**Drosophila melanogaster Act88F – Actin, indirect flight muscle**

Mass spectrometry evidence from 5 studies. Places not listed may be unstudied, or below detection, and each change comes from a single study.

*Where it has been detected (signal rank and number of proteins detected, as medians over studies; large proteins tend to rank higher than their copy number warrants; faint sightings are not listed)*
- flight muscle  #2 of 2200 (1 study)
- whole body  #46 of 3100 (3 studies, 1 to 110)
- head  #1400 of 5800 (2 studies, 870 to 2000)